Title: Mesocricetus auratus Stx5 – Syntaxin-5

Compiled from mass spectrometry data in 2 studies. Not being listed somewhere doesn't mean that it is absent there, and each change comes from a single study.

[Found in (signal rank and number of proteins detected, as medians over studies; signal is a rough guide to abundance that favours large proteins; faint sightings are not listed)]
• BHK-21 cells; rank 2400 of 7000 (1 study)
• inferior colliculus; rank 3100 of 5000 (1 study)

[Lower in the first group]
• 4 °C cold exposure vs 37 °C [hamster BHK-21 fibroblast cells]: 1.4× (n=4)